## CSE1L Chromosome segregation 1 like, Chlorocebus sabaeus

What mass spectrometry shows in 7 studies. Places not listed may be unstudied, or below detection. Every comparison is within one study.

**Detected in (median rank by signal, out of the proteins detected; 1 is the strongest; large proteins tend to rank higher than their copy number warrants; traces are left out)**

  Vero E6 cells (Chlorocebus sabaeus with Severe acute respiratory syndrome coronavirus 2)  #150 of 2900 (6 studies, 20 to 1900)
  COS-7 cells  #390 of 7900 (1 study)
  Vero E6 cells  #1200 of 5100 (2 studies, 120 to 2400)